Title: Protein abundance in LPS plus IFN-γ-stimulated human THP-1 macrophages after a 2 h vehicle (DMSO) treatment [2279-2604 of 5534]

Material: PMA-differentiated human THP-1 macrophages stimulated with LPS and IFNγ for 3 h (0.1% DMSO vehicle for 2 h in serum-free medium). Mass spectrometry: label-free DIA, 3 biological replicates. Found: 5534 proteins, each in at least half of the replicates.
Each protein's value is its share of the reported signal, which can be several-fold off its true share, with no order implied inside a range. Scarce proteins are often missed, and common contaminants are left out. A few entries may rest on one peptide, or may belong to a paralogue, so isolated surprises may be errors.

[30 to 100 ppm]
ATP-binding cassette sub-family D member 1 (ABCD1) [P33897]; Short-chain specific acyl-CoA dehydrogenase, mitochondrial (ACADS) [P16219]; Lysosomal acid phosphatase (ACP2) [P11117]; Disintegrin and metalloproteinase domain-containing protein 10 (ADAM10) [O14672]; Disintegrin and metalloproteinase domain-containing protein 9 (ADAM9) [Q13443]; Acireductone dioxygenase (ADI1) [Q9BV57]; 1-acyl-sn-glycerol-3-phosphate acyltransferase gamma (AGPAT3) [Q9NRZ7]; Adenylate kinase isoenzyme 6 (AK6) [Q9Y3D8]; Delta-1-pyrroline-5-carboxylate dehydrogenase, mitochondrial (ALDH4A1) [P30038]; Polyunsaturated fatty acid 5-lipoxygenase (ALOX5) [P09917]; Serine/threonine-protein phosphatase 6 regulatory ankyrin repeat subunit B (ANKRD44) [Q8N8A2]; Apoptotic protease-activating factor 1 (APAF1) [O14727]; Amyloid beta precursor like protein 2 (APLP2) [Q06481]; Apolipoprotein E (APOE) [P02649]; Rho GTPase-activating protein 15 (ARHGAP15) [Q53QZ3]; AT-rich interactive domain-containing protein 3A (ARID3A) [Q99856]; Armadillo repeat-containing protein 8 (ARMC8) [Q8IUR7]; Activating signal cointegrator 1 complex subunit 2 (ASCC2) [Q9H1I8]; Outer mitochondrial transmembrane helix translocase (ATAD1) [Q8NBU5]; Cyclic AMP-dependent transcription factor ATF-3 (ATF3) [P18847].
Plasma membrane calcium-transporting ATPase 4 (ATP2B4) [P23634]; V-type proton ATPase 116 kDa subunit a 1 (ATP6V0A1) [Q93050]; BRISC and BRCA1-A complex member 2 (BABAM2) [Q9NXR7]; BAG family molecular chaperone regulator 1 (BAG1) [Q99933]; Bromodomain adjacent to zinc finger domain protein 1A (BAZ1A) [Q9NRL2]; BMP-2-inducible protein kinase (BMP2K) [Q9NSY1]; Ribosome biogenesis protein BMS1 homolog (BMS1) [Q14692]; Vesicle transport protein SEC20 (BNIP1) [Q12981]; Leydig cell tumor 10 kDa protein homolog (C19orf53) [Q9UNZ5]; Nuclear nucleic acid-binding protein C1D (C1D) [Q13901]; Cystathionine beta-synthase (CBS) [P35520]; Membrane cofactor protein (CD46) [P15529]; CD83 antigen (CD83) [Q01151]; CD99 antigen-like protein 2 (CD99L2) [Q8TCZ2]; Pre-mRNA-processing factor 17 (CDC40) [O60508]; Cyclin-dependent kinase 12 (CDK12) [Q9NYV4]; Cyclin-dependent kinase 9 (CDK9) [P50750]; CCAAT/enhancer-binding protein zeta (CEBPZ) [Q03701]; Cyclic GMP-AMP synthase (CGAS) [Q8N884]; Chromodomain-helicase-DNA-binding protein 2 (CHD2) [O14647].
Chromodomain-helicase-DNA-binding protein 8 (CHD8) [Q9HCK8]; Charged multivesicular body protein 3 (CHMP3) [Q9Y3E7]; Chromosome transmission fidelity protein 18 homolog (CHTF18) [Q8WVB6]; Cytosolic iron-sulfur assembly component 2A (CIAO2A) [Q9H5X1]; CLIP-associating protein 2 (CLASP2) [O75122]; Ceroid-lipofuscinosis neuronal protein 6 (CLN6) [Q9NWW5]; CCR4-NOT transcription complex subunit 1 (CNOT1) [A5YKK6]; COMM domain-containing protein 2 (COMMD2) [Q86X83]; COMM domain-containing protein 8 (COMMD8) [Q9NX08]; 2-methoxy-6-polyprenyl-1,4-benzoquinol methylase, mitochondrial (COQ5) [Q5HYK3]; Atypical kinase COQ8A, mitochondrial (COQ8A) [Q8NI60]; Copine-2 (CPNE2) [Q96FN4]; Carboxypeptidase Q (CPQ) [Q9Y646]; CTD small phosphatase-like protein 2 (CTDSPL2) [Q05D32]; Cullin-5 (CUL5) [Q93034]; NADH-cytochrome b5 reductase 2 (CYB5R2) [Q6BCY4]; Lanosterol 14-alpha demethylase (CYP51A1) [Q16850]; dCTP pyrophosphatase 1 (DCTPP1) [Q9H773]; ATP-dependent RNA helicase DDX50 (DDX50) [Q9BQ39]; DENN domain-containing protein 3 (DENND3) [A2RUS2].
Decreased expression in renal and prostate cancer protein (DERPC) [P0CG12]; DNA fragmentation factor subunit alpha (DFFA) [O00273]; Dihydroorotate dehydrogenase (quinone), mitochondrial (DHODH) [Q02127]; Distal membrane-arm assembly complex protein 1 (DMAC1) [Q96GE9]; DNA methyltransferase 1-associated protein 1 (DMAP1) [Q9NPF5]; DnaJ homolog subfamily A member 4 (DNAJA4) [Q8WW22]; Deoxynucleotidyltransferase terminal-interacting protein 2 (DNTTIP2) [Q5QJE6]; Dedicator of cytokinesis protein 11 (DOCK11) [Q5JSL3]; Dedicator of cytokinesis protein 5 (DOCK5) [Q9H7D0]; EH domain-binding protein 1 (EHBP1) [Q8NDI1]; ER membrane protein complex subunit 2 (EMC2) [Q15006]; ER membrane protein complex subunit 3 (EMC3) [Q9P0I2]; Echinoderm microtubule-associated protein-like 4 (EML4) [Q9HC35]; Endonuclease domain-containing 1 protein (ENDOD1) [O94919]; Epithelial-stromal interaction protein 1 (EPSTI1) [Q96J88]; ERI1 exoribonuclease 3 (ERI3) [O43414]; ESF1 homolog (ESF1) [Q9H501]; Exocyst complex component 1 (EXOC1) [Q9NV70]; Exocyst complex component 4 (EXOC4) [Q96A65]; Exosome complex component CSL4 (EXOSC1) [Q9Y3B2].
FAS-associated death domain protein (FADD) [Q13158]; F-box/LRR-repeat protein 6 (FBXL6) [Q8N531]; Low affinity immunoglobulin gamma Fc region receptor II-a (FCGR2A) [P12318]; FYVE, RhoGEF and PH domain-containing protein 3 (FGD3) [Q5JSP0]; Peptidyl-prolyl cis-trans isomerase FKBP14 (FKBP14) [Q9NWM8]; Peptidyl-prolyl cis-trans isomerase FKBP9 (FKBP9) [O95302]; Fragile X messenger ribonucleoprotein 1 (FMR1) [Q06787]; Formin-binding protein 1 (FNBP1) [Q96RU3]; Fibronectin type-III domain-containing protein 3A (FNDC3A) [Q9Y2H6]; Fibronectin type III domain-containing protein 3B (FNDC3B) [Q53EP0]; Plasma alpha-L-fucosidase (FUCA2) [Q9BTY2]; Growth arrest-specific protein 7 (GAS7) [O60861]; Transcriptional repressor p66-alpha (GATAD2A) [Q86YP4]; Intron Large complex component GCFC2 (GCFC2) [P16383]; ADP-ribosylation factor-binding protein GGA1 (GGA1) [Q9UJY5]; Golgin subfamily B member 1 (GOLGB1) [Q14789]; Golgi integral membrane protein 4 (GOLIM4) [O00461]; G patch domain-containing protein 8 (GPATCH8) [Q9UKJ3]; Very-long-chain (3R)-3-hydroxyacyl-CoA dehydratase 3 (HACD3) [Q9P035]; Holocytochrome c-type synthase (HCCS) [P53701].
Haloacid dehalogenase-like hydrolase domain-containing 5 (HDHD5) [Q9BXW7]; E3 ubiquitin-protein ligase HECTD1 (HECTD1) [Q9ULT8]; 3'-5' exoribonuclease HELZ2 (HELZ2) [Q9BYK8]; HLA class II histocompatibility antigen, DRB1 beta chain (HLA-DRB1) [P01911]; HLA class I histocompatibility antigen, alpha chain F (HLA-F) [P30511]; High mobility group nucleosome-binding domain-containing protein 5 (HMGN5) [P82970]; Isocitrate dehydrogenase [NAD] subunit gamma, mitochondrial (IDH3G) [P51553]; Interferon-induced helicase C domain-containing protein 1 (IFIH1) [Q9BYX4]; Antiviral innate immune response effector IFIT1 (IFIT1) [P09914]; Immunoglobulin-binding protein 1 (IGBP1) [P78318]; Inhibitor of nuclear factor kappa-B kinase subunit beta (IKBKB) [O14920]; Interleukin-18 (IL18) [Q14116]; Type II inositol 1,4,5-trisphosphate 5-phosphatase (INPP5B) [P32019]; Importin-4 (IPO4) [Q8TEX9]; Interferon regulatory factor 1 (IRF1) [P10914]; Iron-sulfur cluster assembly enzyme ISCU (ISCU) [Q9H1K1]; Pre-mRNA-splicing factor ISY1 homolog (ISY1) [Q9ULR0]; Kinesin-like protein KIF15 (KIF15) [Q9NS87]; Kinesin-like protein KIF2C (KIF2C) [Q99661]; GTPase KRas (KRAS) [P01116].
Glutathione S-transferase LANCL1 (LANCL1) [O43813]; La-related protein 4B (LARP4B) [Q92615]; Galectin-8 (LGALS8) [O00214]; Leukocyte immunoglobulin-like receptor subfamily B member 4 (LILRB4) [Q8NHJ6]; LIM domain and actin-binding protein 1 (LIMA1) [Q9UHB6]; LIM and senescent cell antigen-like-containing domain protein 1 (LIMS1) [P48059]; Leucine-rich repeat and WD repeat-containing protein 1 (LRWD1) [Q9UFC0]; Protein LSM12 (LSM12) [Q3MHD2]; U6 snRNA-associated Sm-like protein LSm8 (LSM8) [O95777]; Transcription factor MafF (MAFF) [Q9ULX9]; Melanoma-associated antigen D2 (MAGED2) [Q9UNF1]; Protein MAK16 homolog (MAK16) [Q9BXY0]; MAP7 domain-containing protein 1 (MAP7D1) [Q3KQU3]; MAP kinase-activated protein kinase 3 (MAPKAPK3) [Q16644]; Mitochondrial antiviral-signaling protein (MAVS) [Q7Z434]; Mast cell-expressed membrane protein 1 (MCEMP1) [Q8IX19]; Methyl-CpG-binding protein 2 (MECP2) [P51608]; Mediator of RNA polymerase II transcription subunit 1 (MED1) [Q15648]; Protein MEMO1 (MEMO1) [Q9Y316]; 7SK snRNA methylphosphate capping enzyme (MEPCE) [Q7L2J0].
Methylated-DNA--protein-cysteine methyltransferase (MGMT) [P16455]; Methylmalonyl-CoA mutase, mitochondrial (MMUT) [P22033]; Mannose-P-dolichol utilization defect 1 protein (MPDU1) [O75352]; U3 small nucleolar ribonucleoprotein protein MPP10 (MPHOSPH10) [O00566]; Large ribosomal subunit protein uL2m (MRPL2) [Q5T653]; Large ribosomal subunit protein bL20m (MRPL20) [Q9BYC9]; Large ribosomal subunit protein uL22m (MRPL22) [Q9NWU5]; Large ribosomal subunit protein uL30m (MRPL30) [Q8TCC3]; Large ribosomal subunit protein bL33m (MRPL33) [O75394]; Large ribosomal subunit protein mL44 (MRPL44) [Q9H9J2]; Large ribosomal subunit protein mL45 (MRPL45) [Q9BRJ2]; Large ribosomal subunit protein mL54 (MRPL54) [Q6P161]; Large ribosomal subunit protein mL62 (MRPL58) [Q14197]; Small ribosomal subunit protein mS22 (MRPS22) [P82650]; Small ribosomal subunit protein mS27 (MRPS27) [Q92552]; Large ribosomal subunit protein mL65 (MRPS30) [Q9NP92]; Small ribosomal subunit protein mS31 (MRPS31) [Q92665]; Small ribosomal subunit protein mS35 (MRPS35) [P82673]; Small ribosomal subunit protein uS5m (MRPS5) [P82675]; Small ribosomal subunit protein uS9m (MRPS9) [P82933].
RNA-binding protein Musashi homolog 2 (MSI2) [Q96DH6]; Protein MTSS 1 (MTSS1) [O43312]; Unconventional myosin-Ic (MYO1C) [O00159]; Unconventional myosin-IXb (MYO9B) [Q13459]; ATP-dependent (S)-NAD(P)H-hydrate dehydratase (NAXD) [Q8IW45]; Neutrophil cytosol factor 1 (NCF1) [P14598]; Nuclear receptor coactivator 5 (NCOA5) [Q9HCD5]; NADH dehydrogenase [ubiquinone] 1 alpha subcomplex subunit 9, mitochondrial (NDUFA9) [Q16795]; NADH dehydrogenase [ubiquinone] 1 alpha subcomplex assembly factor 4 (NDUFAF4) [Q9P032]; NADH dehydrogenase [ubiquinone] 1 beta subcomplex subunit 4 (NDUFB4) [O95168]; NADH dehydrogenase [ubiquinone] iron-sulfur protein 8, mitochondrial (NDUFS8) [O00217]; Negative elongation factor A (NELFA) [Q9H3P2]; Negative elongation factor B (NELFB) [Q8WX92]; Nuclear factor NF-kappa-B p100 subunit (NFKB2) [Q00653]; Neuroguidin (NGDN) [Q8NEJ9]; 60S ribosome subunit biogenesis protein NIP7 homolog (NIP7) [Q9Y221]; Nischarin (NISCH) [Q9Y2I1]; NF-kappa-B-repressing factor (NKRF) [O15226]; 60S ribosomal export protein NMD3 (NMD3) [Q96D46]; RNA-binding protein NOB1 (NOB1) [Q9ULX3].
Nucleolar protein 6 (NOL6) [Q9H6R4]; Glucocorticoid receptor (NR3C1) [P04150]; Neuropilin-1 (NRP1) [O14786]; 5-cytosine rRNA methyltransferase NSUN4 (NSUN4) [Q96CB9]; Cancer-related nucleoside-triphosphatase (NTPCR) [Q9BSD7]; Cytosolic Fe-S cluster assembly factor NUBP2 (NUBP2) [Q9Y5Y2]; NudC domain-containing protein 1 (NUDCD1) [Q96RS6]; Nucleoporin NUP188 (NUP188) [Q5SRE5]; Metalloendopeptidase OMA1, mitochondrial (OMA1) [Q96E52]; Ubiquitin thioesterase otulin (OTULIN) [Q96BN8]; Oxidation resistance protein 1 (OXR1) [Q8N573]; P2X purinoceptor 7 (P2RX7) [Q99572]; RNA polymerase II-associated factor 1 homolog (PAF1) [Q8N7H5]; Poly(A) polymerase alpha (PAPOLA) [P51003]; Pterin-4-alpha-carbinolamine dehydratase (PCBD1) [P61457]; Pterin-4-alpha-carbinolamine dehydratase 2 (PCBD2) [Q9H0N5]; PDZ and LIM domain protein 4 (PDLIM4) [P50479]; Peroxisomal membrane protein PEX16 (PEX16) [Q9Y5Y5]; Phosphoglucomutase-1 (PGM1) [P36871]; Pyroglutamyl-peptidase 1 (PGPEP1) [Q9NXJ5].
PHD finger protein 6 (PHF6) [Q8IWS0]; Peptidyl-prolyl cis-trans isomerase NIMA-interacting 4 (PIN4) [Q9Y237]; Phospholipid scramblase 1 (PLSCR1) [O15162]; Probable thioesterase PNKD (PNKD) [Q8N490]; DNA-directed RNA polymerases I and III subunit RPAC1 (POLR1C) [O15160]; DNA-directed RNA polymerase II subunit RPB3 (POLR2C) [P19387]; DNA-directed RNA polymerase II subunit RPB4 (POLR2D) [O15514]; DNA-directed RNA polymerase II subunit RPB11-a (POLR2J/POLR2J2/POLR2J3) [P52435]; DNA-directed RNA polymerase II subunit GRINL1A (POLR2M) [P0CAP2]; Suppressor of SWI4 1 homolog (PPAN) [Q9NQ55]; Inositol hexakisphosphate and diphosphoinositol-pentakisphosphate kinase 2 (PPIP5K2) [O43314]; Protein phosphatase 1F (PPM1F) [P49593]; Nuclear inhibitor of protein phosphatase 1 (PPP1R8) [Q12972]; Interferon-inducible double-stranded RNA-dependent protein kinase activator A (PRKRA) [O75569]; Pre-mRNA-splicing factor 38A (PRPF38A) [Q8NAV1]; Proteasome assembly chaperone 1 (PSMG1) [O95456]; Pentatricopeptide repeat-containing protein 1, mitochondrial (PTCD1) [O75127]; Serine/threonine-protein phosphatase 2A activator (PTPA) [Q15257]; Pseudouridine-5'-phosphatase (PUDP) [Q08623]; Pumilio homolog 1 (PUM1) [Q14671].
Pseudouridylate synthase 1 homolog (PUS1) [Q9Y606]; Queuosine 5'-phosphate N-glycosylase/hydrolase (QNG1) [Q5T6V5]; Queuine tRNA-ribosyltransferase accessory subunit 2 (QTRT2) [Q9H974]; Rab11 family-interacting protein 1 (RAB11FIP1) [Q6WKZ4]; Geranylgeranyl transferase type-2 subunit alpha (RABGGTA) [Q92696]; RAF proto-oncogene serine/threonine-protein kinase (RAF1) [P04049]; Ras GTPase-activating protein 1 (RASA1) [P20936]; Ras association domain-containing protein 2 (RASSF2) [P50749]; RNA-binding protein 10 (RBM10) [P98175]; RNA-binding protein 12B (RBM12B) [Q8IXT5]; RNA-binding protein 27 (RBM27) [Q9P2N5]; RNA-binding protein 34 (RBM34) [P42696]; RNA-binding protein 47 (RBM47) [A0AV96]; Transcription factor RelB (RELB) [Q01201]; Replication factor C subunit 3 (RFC3) [P40938]; Zinc finger protein Rlf (RLF) [Q13129]; Required for meiotic nuclear division protein 1 homolog (RMND1) [Q9NWS8]; E3 ubiquitin-protein ligase RNF114 (RNF114) [Q9Y508]; E3 ubiquitin-protein ligase BRE1A (RNF20) [Q5VTR2]; Rho-associated protein kinase 1 (ROCK1) [Q13464].
Ribonuclease P protein subunit p25 (RPP25) [Q9BUL9]; Ras-related protein R-Ras (RRAS) [P10301]; Ribosomal RNA-processing protein 8 (RRP8) [O43159]; S-adenosylmethionine-dependent nucleotide dehydratase RSAD2 (RSAD2) [Q8WXG1]; Sterile alpha motif domain-containing protein 9 (SAMD9) [Q5K651]; Small COPII coat GTPase SAR1B (SAR1B) [Q9Y6B6]; SAM and SH3 domain-containing protein 1 (SASH1) [O94885]; Secretory carrier-associated membrane protein 1 (SCAMP1) [O15126]; Protein SCO2 homolog, mitochondrial (SCO2) [O43819]; Protein scribble homolog (SCRIB) [Q14160]; Secernin-3 (SCRN3) [Q0VDG4]; N-terminal kinase-like protein (SCYL1) [Q96KG9]; 45 kDa calcium-binding protein (SDF4) [Q9BRK5]; Semaphorin-4A (SEMA4A) [Q9H3S1]; Selenide, water dikinase 1 (SEPHS1) [P49903]; Septin-8 (SEPTIN8) [Q92599]; Actin-histidine N-methyltransferase (SETD3) [Q86TU7]; Nucleotide exchange factor SIL1 (SIL1) [Q9H173]; Paired amphipathic helix protein Sin3a (SIN3A) [Q96ST3]; SLAM family member 8 (SLAMF8) [Q9P0V8].
Adenosine 3'-phospho 5'-phosphosulfate transporter 1 (SLC35B2) [Q8TB61]; Sodium/calcium exchanger 1 (SLC8A1) [P32418]; Mothers against decapentaplegic homolog 2 (SMAD2) [Q15796]; Vacuolar-sorting protein SNF8 (SNF8) [Q96H20]; Sorting nexin-17 (SNX17) [Q15036]; Sorting nexin-18 (SNX18) [Q96RF0]; Sorting nexin-27 (SNX27) [Q96L92]; Sp110 nuclear body protein (SP110) [Q9HB58]; Transcription factor Sp3 (SP3) [Q02447]; Kinetochore protein Spc24 (SPC24) [Q8NBT2]; Serum response factor (SRF) [P11831]; Protein SSXT (SS18) [Q15532]; Metalloreductase STEAP3 (STEAP3) [Q658P3]; Serine/threonine-protein kinase 24 (STK24) [Q9Y6E0]; Transcription elongation factor SPT6 (SUPT6H) [Q7KZ85]; E3 ubiquitin-protein ligase synoviolin (SYVN1) [Q86TM6]; TBC1 domain family member 10B (TBC1D10B) [Q4KMP7]; Thromboxane-A synthase (TBXAS1) [P24557]; Transcription factor EB (TFEB) [P19484]; Transforming growth factor beta-1 proprotein (TGFB1) [P01137].
Transforming growth factor-beta-induced protein ig-h3 (TGFBI) [Q15582]; THO complex subunit 7 (THOC7) [Q6I9Y2]; Mitochondrial import inner membrane translocase subunit Tim23 (TIMM23) [O14925]; Transducin-like enhancer protein 3 (TLE3) [Q04726]; Transmembrane 9 superfamily member 4 (TM9SF4) [Q92544]; Translation machinery-associated protein 16 (TMA16) [Q96EY4]; Transmembrane protein 128 (TMEM128) [Q5BJH2]; Transmembrane protein 192 (TMEM192) [Q8IY95]; Transmembrane protein 214 (TMEM214) [Q6NUQ4]; Transmembrane and ubiquitin-like domain-containing protein 1 (TMUB1) [Q9BVT8]; Transportin-2 (TNPO2) [O14787]; DNA topoisomerase 2-beta (TOP2B) [Q02880]; EKC/KEOPS complex subunit TP53RK (TP53RK) [Q96S44]; Tropomyosin beta chain (TPM2) [P07951]; Trafficking protein particle complex subunit 8 (TRAPPC8) [Q9Y2L5]; Transformation/transcription domain-associated protein (TRRAP) [Q9Y4A5]; Twinfilin-1 (TWF1) [Q12792]; Thioredoxin-like protein 4A (TXNL4A) [P83876]; Ubiquitin-associated protein 1 (UBAP1) [Q9NZ09]; Ubiquitin-conjugating enzyme E2 A (UBE2A) [P49459].
Ubiquitin recognition factor in ER-associated degradation protein 1 (UFD1) [Q92890]; Cytochrome b-c1 complex subunit 9 (UQCR10) [Q9UDW1]; Uroporphyrinogen decarboxylase (UROD) [P06132]; Upstream stimulatory factor 2 (USF2) [Q15853]; Ubiquitin carboxyl-terminal hydrolase 4 (USP4) [Q13107]; Ubiquitin carboxyl-terminal hydrolase 9X (USP9X) [Q93008]; rRNA-processing protein UTP23 homolog (UTP23) [Q9BRU9]; Vacuolar protein sorting-associated protein 33B (VPS33B) [Q9H267]; Serine/threonine-protein kinase VRK2 (VRK2) [Q86Y07]; Vesicle transport through interaction with t-SNAREs homolog 1B (VTI1B) [Q9UEU0]; Tryptophan--tRNA ligase, mitochondrial (WARS2) [Q9UGM6]; WAS protein family homolog 6 (WASH6P) [Q9NQA3]; WASH complex subunit 2C (WASHC2C) [Q9Y4E1]; WD repeat-containing protein 74 (WDR74) [Q6RFH5]; WD repeat-containing protein 75 (WDR75) [Q8IWA0]; WD repeat, SAM and U-box domain-containing protein 1 (WDSUB1) [Q8N9V3]; Pre-mRNA-splicing regulator WTAP (WTAP) [Q15007]; Tyrosine--tRNA ligase, mitochondrial (YARS2) [Q9Y2Z4]; Protein YIPF3 (YIPF3) [Q9GZM5]; Protein YIPF5 (YIPF5) [Q969M3].
YTH domain-containing protein 1 (YTHDC1) [Q96MU7]; Zinc finger protein-like 1 (ZFPL1) [O95159]; Zinc finger MYM-type protein 4 (ZMYM4) [Q5VZL5]; DBIRD complex subunit ZNF326 (ZNF326) [Q5BKZ1]; Cytoplasmic 60S subunit biogenesis factor ZNF622 (ZNF622) [Q969S3]; Protein ZNRD2 (ZNRD2) [O60232].